== HDHD2 Haloacid dehalogenase-like hydrolase domain-containing protein 2, Felis catus [A0ABI7XPW8] ==

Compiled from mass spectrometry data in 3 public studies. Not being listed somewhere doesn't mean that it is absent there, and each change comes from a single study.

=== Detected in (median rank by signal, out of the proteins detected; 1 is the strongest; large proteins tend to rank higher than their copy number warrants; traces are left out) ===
brain  #650 of 1300 (1 study)
renal cortex  #1000 of 2600 (1 study)
oocytes  #1200 of 3200 (1 study)
renal medulla  #1300 of 2400 (1 study)